## rab7a.S, RAB7A, member RAS oncogene family S homeolog, Xenopus laevis [Q6DCV5]

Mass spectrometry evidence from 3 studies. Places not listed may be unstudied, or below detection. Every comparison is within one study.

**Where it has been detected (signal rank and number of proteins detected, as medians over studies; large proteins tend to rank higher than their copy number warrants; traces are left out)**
* oocytes  #660 of 5100 (1 study)
* animal cap blastomeres  #340 of 740 (1 study)

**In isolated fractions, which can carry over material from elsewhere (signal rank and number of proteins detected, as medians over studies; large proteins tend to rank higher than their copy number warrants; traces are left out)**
* egg extract, sucrose gradient fraction  #260 of 2000 (1 study)